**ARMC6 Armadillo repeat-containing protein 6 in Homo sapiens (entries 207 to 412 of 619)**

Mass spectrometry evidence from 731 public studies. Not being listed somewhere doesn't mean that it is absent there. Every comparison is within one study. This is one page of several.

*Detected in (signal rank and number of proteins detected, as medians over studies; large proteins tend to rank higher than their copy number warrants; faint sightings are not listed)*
  Expi293F cells; #1900 of 3400 (1 study)
  low-grade serous ovarian cancer cells; #1900 of 3400 (1 study)
  T24 cells; #2400 of 5700 (3 studies, 1300 to 3500)
  germinal vesicle oocytes; #2500 of 6000 (1 study)
  T-ALL cells; #2800 of 7500 (1 study)
  BeWo b30 cells; #2100 of 4000 (1 study)
  platelets; #2000 of 3800 (2 studies, 1700 to 2300)
  SK-MEL-239 cells; #2200 of 4700 (1 study)
  skeletal muscle myotubes; #1900 of 3600 (1 study)
  T47D cells; #2500 of 5600 (5 studies, 1900 to 3500)
  LS1034 cells; #2900 of 7900 (1 study)
  HEL cells; #2400 of 5500 (1 study)
  LNCaP AI cells; #2700 of 6700 (1 study)
  cortical organoids; #2400 of 5500 (2 studies, 2300 to 2600)
  breast tumor; #2700 of 6700 (1 study)
  embryonic stem cells; #2800 of 7200 (5 studies, 1800 to 3100)
  iPSC-derived neurons; #2700 of 6800 (6 studies, 1300 to 3300)
  A1847 cells; #2200 of 4400 (1 study)
  mammary epithelial and breast cancer cell lines; #2200 of 4300 (1 study)
  RCC4 cells; #2700 of 6300 (1 study)
  HT-1080 cells; #2400 of 5000 (5 studies, 2100 to 2900)
  HUVEC; #2900 of 7500 (4 studies, 2700 to 4300)
  neural stem cells; #3100 of 8400 (2 studies, 3000 to 3200)
  HFF-1 cells; #2700 of 6500 (2 studies, 2500 to 3000)
  MKL-1 cells (Homo sapiens with Merkel cell polyomavirus); #2100 of 3900 (1 study)
  HaCaT cells; #3100 of 8400 (3 studies, 2900 to 3300)
  peripheral blood mononuclear cells; #2700 of 6100 (4 studies, 2500 to 3500)
  AsPC-1 cells; #2800 of 6700 (1 study)
  Caco-2 cells; #2600 of 5700 (4 studies, 1300 to 3100)
  Huh7 xenograft tumor (Homo sapiens with Mus musculus); #2300 of 4400 (1 study)
  2102Ep cells; #1900 of 3200 (1 study)
  MEG-01 cells; #2900 of 7300 (2 studies, 1900 to 4000)
  HLE-B3 cells; #2300 of 4600 (1 study)
  colon cancer cells; #2700 of 6100 (1 study)
  iPSC-derived astrocytes (Homo sapiens with JC polyomavirus); #3000 of 7600 (1 study)
  KM12SM cells; #2800 of 6700 (1 study)
  THP-1 cells (Homo sapiens with Semliki Forest virus); #2400 of 4900 (1 study)
  naive pluripotent stem cells; #2300 of 4300 (1 study)
  SK-BR-3 cells; #2600 of 5600 (1 study)
  skin fibroblasts; #2400 of 4900 (4 studies, 1700 to 4200)
  SCaBER cells; #2600 of 5400 (1 study)
  iPSC-derived cardiomyocyte differentiation culture; #2300 of 4400 (1 study)
  Patu-T cells; #1800 of 2800 (1 study)
  CHME3 cells; #2200 of 3800 (1 study)
  Hs 578T cells; #2700 of 5600 (2 studies, 2000 to 3300)
  OMM2.5 cells; #2100 of 3400 (1 study)
  glioblastoma cells; #3000 of 7200 (3 studies, 1400 to 3500)
  T-REx-293 cells; #3000 of 7100 (2 studies, 2300 to 3700)
  A431/CCKBR cells; #2100 of 3500 (1 study)
  THP-1 macrophages (Homo sapiens with Vaccinia virus); #3000 of 7200 (1 study)
  pancreatic cancer cells; #3000 of 7000 (2 studies, 2300 to 3600)
  MRC-5 cells (Homo sapiens with Simian adenovirus Y25 with Severe acute respiratory syndrome coronavirus 2); #2800 of 5900 (1 study)
  HCT-15 cells; #2700 of 5900 (2 studies, 2600 to 2900)
  SNU-387 cells; #2800 of 6300 (2 studies, 2000 to 3700)
  pericytes (Homo sapiens with Human immunodeficiency virus 1 with Severe acute respiratory syndrome coronavirus 2); #2900 of 6500 (1 study)
  neuroblastoma cells; #2200 of 3800 (1 study)
  RPMI-8226 cells; #2800 of 6200 (2 studies, 2700 to 2900)
  ovarian clear cell carcinoma cells; #2800 of 6100 (1 study)
  synovial membrane; #3000 of 7000 (1 study)
  HPB-ALL cells; #2100 of 3200 (1 study)
  dermal lymphatic endothelial cells; #2500 of 4600 (1 study)
  AML cells; #2800 of 5800 (4 studies, 1000 to 3900)
  medulloblastoma tumor; #3300 of 8300 (1 study)
  PSN1 cells; #3400 of 8900 (1 study)
  CCRF-CEM cells; #2200 of 3600 (1 study)
  Caki-1 cells; #2100 of 3400 (1 study)
  thymus; #2000 of 3100 (1 study)
  medulloblastoma; #3200 of 7700 (2 studies, 3100 to 3300)
  HPNE cells; #2600 of 4900 (1 study)
  Burkitt lymphoma tumor; #2500 of 4900 (1 study)
  pericytes (Homo sapiens with Severe acute respiratory syndrome coronavirus 2); #2900 of 6500 (1 study)
  SH-SY5Y cells; #3200 of 7500 (12 studies, middle half 2800 to 3500)
  neural progenitor cells; #3100 of 7300 (3 studies, 3000 to 3300)
  HCT116 cells; #2800 of 5800 (26 studies, middle half 2100 to 3200)
  melanoma; #3200 of 7400 (2 studies, 2600 to 3700)
  MUTZ-3 cells; #2400 of 4200 (1 study)
  glioma stem cells; #3400 of 8500 (2 studies, 3000 to 3800)
  COR-L24 cells; #3400 of 8500 (1 study)
  U2OS cells; #3200 of 7400 (9 studies, middle half 2900 to 3600)
  meibomian gland carcinoma cells; #2300 of 3800 (1 study)
  Caco-2 cells (Homo sapiens with Severe acute respiratory syndrome coronavirus 2); #2600 of 4900 (3 studies, 1900 to 3000)
  HFFF2 cells; #3000 of 6700 (1 study)
  MRC-5 cells; #2900 of 5900 (1 study)
  BJ-5ta cells; #3000 of 6400 (1 study)
  fibroblasts; #3100 of 7000 (4 studies, 2500 to 4600)
  SW48 cells; #2200 of 3400 (1 study)
  AMO-1 cells; #2400 of 3900 (2 studies, 1600 to 3100)
  ECRF24 cells; #2200 of 3300 (1 study)
  HaCaT cells (Homo sapiens with Human alphaherpesvirus 1); #2900 of 5800 (1 study)
  CD34+ hematopoietic stem/progenitor cells; #3100 of 7000 (1 study)
  RPE1 cells; #2700 of 5100 (2 studies, 2500 to 2900)
  JeKo-1 cells; #2800 of 5500 (1 study)
  SNU-423 cells; #3100 of 6600 (1 study)
  teratoma; #2200 of 3400 (1 study)
  PeTa cells; #2300 of 3700 (1 study)
  neurons; #2900 of 5800 (1 study)
  N/TERT keratinocytes; #2600 of 4700 (1 study)
  AC16 cells; #3100 of 6500 (2 studies, 3000 to 3200)
  urothelial cells; #3300 of 7500 (1 study)
  cerebral organoids; #3200 of 6800 (5 studies, 1800 to 4500)
  renal proximal tubular epithelial cells (Homo sapiens with BK polyomavirus); #3400 of 7500 (1 study)
  KARPAS-45 cells; #2300 of 3400 (1 study)
  iPSC-derived endothelial cells; #3200 of 6700 (1 study)
  HT-29 cells; #3400 of 7500 (5 studies, 2200 to 4200)
  BT-474 cells; #3000 of 5800 (4 studies, 2300 to 3700)
  gastric cancer cell lines; #3400 of 7500 (1 study)
  brain microvascular endothelial cells; #2800 of 5300 (3 studies, 2300 to 3300)
  ALL-SIL cells; #2200 of 3300 (1 study)
  SKOV3-IP1 cells; #3100 of 6300 (1 study)
  Ewing sarcoma xenograft tumors (Homo sapiens with Mus musculus); #2900 of 5600 (1 study)
  H1299 cells; #3400 of 7500 (2 studies, 2900 to 3900)
  double-positive cells; #3000 of 5800 (1 study)
  WaGa cells (Homo sapiens with Merkel cell polyomavirus); #2500 of 4200 (1 study)
  SK-N-SH cells (Homo sapiens with Severe acute respiratory syndrome coronavirus 2); #2700 of 4600 (1 study)
  renal proximal tubular epithelial cells; #3400 of 7500 (1 study)
  TT cells; #3600 of 8100 (1 study)
  GAMG cells; #3300 of 7000 (2 studies, 2600 to 4100)
  liver; #3400 of 7000 (3 studies, 2000 to 4900)
  T2 cells; #2700 of 4700 (1 study)
  TIG-3 cells; #3300 of 6700 (1 study)
  KM12 cells; #2600 of 4300 (1 study)
  tumor pericytes; #3000 of 5600 (1 study)
  bronchoalveolar lavage fluid; #2700 of 4600 (1 study)
  P12-ICHIKAWA cells; #2300 of 3300 (1 study)
  dermal fibroblasts; #3400 of 7100 (2 studies, 2600 to 4200)
  keratinocytes; #2700 of 4600 (2 studies, 2600 to 2900)
  bronchial epithelial cells (Homo sapiens with Severe acute respiratory syndrome-related coronavirus); #3000 of 5400 (1 study)
  cholangiocytes; #3500 of 7500 (1 study)
  trophoblast stem cells; #2900 of 5200 (2 studies, 2900 to 3000)
  SK-OV-3 cells; #2800 of 4900 (2 studies, 2300 to 3400)
  iPSC-derived dopaminergic neurons; #3800 of 8800 (1 study)
  HK-2 cells (Homo sapiens with Severe acute respiratory syndrome coronavirus 2); #2700 of 4300 (1 study)
  cultured breast cell line; #3400 of 6900 (1 study)
  D283 Med cells; #4000 of 9600 (1 study)
  valve interstitial cells; #3600 of 7600 (1 study)
  urothelial cells (Homo sapiens with BK polyomavirus); #3500 of 7500 (1 study)
  22Rv1 cells; #3400 of 7000 (2 studies, 2900 to 3900)
  microglia; #3500 of 7200 (1 study)
  OVSAHO cells; #2900 of 5000 (1 study)
  hESC-derived organoids; #3500 of 7200 (1 study)
  pericytes; #3300 of 6500 (1 study)
  hippocampus; #2900 of 5000 (2 studies, 2800 to 3100)
  lung endothelial cells; #3800 of 8500 (1 study)
  DKFZ-BT40 cells; #3100 of 5600 (1 study)
  kidney endothelial cells; #3800 of 8500 (1 study)
  SiHa cells (Homo sapiens with Human papillomavirus type 16); #2600 of 3900 (1 study)
  bronchial epithelial cells (Homo sapiens with Severe acute respiratory syndrome coronavirus 2); #3000 of 5400 (1 study)
  CA1 region of hippocampus; #3000 of 5300 (1 study)
  midbrain organoids; #2800 of 4400 (2 studies, 1700 to 3800)
  DU145 cells; #3300 of 6200 (2 studies, 3100 to 3600)
  A549-ACE2 cells (Homo sapiens with Severe acute respiratory syndrome coronavirus 2); #3200 of 5700 (3 studies, 1800 to 3500)
  brain endothelial cells; #3900 of 8500 (1 study)
  bronchial epithelial cells; #3100 of 5500 (1 study)
  A-498 cells; #3700 of 7400 (1 study)
  cultured cancer cells; #3900 of 8300 (1 study)
  HMC3 cells; #3900 of 8200 (1 study)
  fibroblasts (Homo sapiens with Human betaherpesvirus 5); #3600 of 6900 (1 study)
  NCI-H2030 cells; #3200 of 5600 (2 studies, 3000 to 3500)
  Ishikawa cells; #3600 of 6800 (1 study)
  fibroblasts (Homo sapiens with Murine respirovirus); #3700 of 7300 (1 study)
  A549 cells; #3700 of 7300 (15 studies, middle half 3000 to 4100)
  pancreatic stellate cells; #2800 of 4200 (1 study)
  bladder cancer cell lines; #3000 of 4900 (1 study)
  THP-1 macrophages; #3200 of 5500 (5 studies, 2300 to 3300)
  Capan-2 cells; #3100 of 4900 (1 study)
  endothelial cells; #2900 of 4300 (1 study)
  aortic endothelial cells; #4000 of 8600 (1 study)
  iPSC-derived midbrain progenitor cells; #3600 of 6700 (1 study)
  skin organoid epidermis; #3700 of 7100 (1 study)
  entorhinal cortex; #3100 of 4800 (1 study)
  A549-ACE2 cells (Homo sapiens with Severe acute respiratory syndrome-related coronavirus); #3300 of 5700 (1 study)
  LPS141 cells; #3600 of 6600 (1 study)
  DKFZ-BT66 cells; #3400 of 5700 (1 study)
  blood outgrowth endothelial cells; #4100 of 8300 (1 study)
  cultured adipocytes; #3500 of 6000 (1 study)
  SW1463 cells; #4100 of 8600 (1 study)
  LS174T cells; #3100 of 4700 (2 studies, 2300 to 3900)
  umbilical vein endothelial cells; #3500 of 6200 (2 studies, 3400 to 3600)
  mammary xenograft tumor (Homo sapiens with Mus musculus); #4100 of 8100 (1 study)
  bone marrow plasma cells; #3200 of 4900 (2 studies, 2300 to 4000)
  jejunal enteroids; #3700 of 6700 (1 study)
  A549-ACE2 cells; #3400 of 5700 (3 studies, 1800 to 3500)
  H441 cells; #4000 of 7700 (2 studies, 3600 to 4400)
  NCI-H292 cells; #3500 of 6000 (1 study)
  HBEC3-KT cells; #3100 of 4600 (1 study)
  iPSC-derived astrocytes; #3800 of 6900 (3 studies, 3100 to 4400)
  CD4+ CAR-T cells; #3300 of 5100 (1 study)
  HepAD38 cells; #3000 of 4400 (1 study)
  A549 cells (Homo sapiens with Influenza A virus); #4200 of 8600 (3 studies, 3800 to 5200)
  gingival fibroblasts (Homo sapiens with Human alphaherpesvirus 1); #3300 of 5200 (1 study)
  BT40 cells; #3100 of 4600 (1 study)
  liver endothelial cells; #4200 of 8400 (1 study)
  iPSC-derived cardioids; #3100 of 4600 (1 study)
  VCaP cells; #3700 of 6300 (2 studies, 3600 to 3700)
  cardiac endothelial cells; #4300 of 8400 (1 study)
  LNCaP cells; #3700 of 6400 (4 studies, 2000 to 4000)
  HFFF-TERT fibroblasts (Homo sapiens with human cytomegalovirus); #4000 of 7300 (1 study)
  iPSC-derived cardiomyocytes; #3700 of 6400 (4 studies, 2600 to 4000)
  prostate cancer organoids; #3900 of 7100 (1 study)
  tonsil; #3300 of 5000 (1 study)
  ES-2 cells; #3300 of 4800 (1 study)
  ovarian tumor; #4200 of 8100 (2 studies, 4100 to 4300)
  liver sinusoidal endothelial cells; #3900 of 6800 (1 study)
  prefrontal cortex; #4400 of 8500 (1 study)
  NCI-H23 cells; #3700 of 6100 (2 studies, 2500 to 4900)
  CD4+ T cells; #4200 of 7700 (2 studies, 3100 to 5200)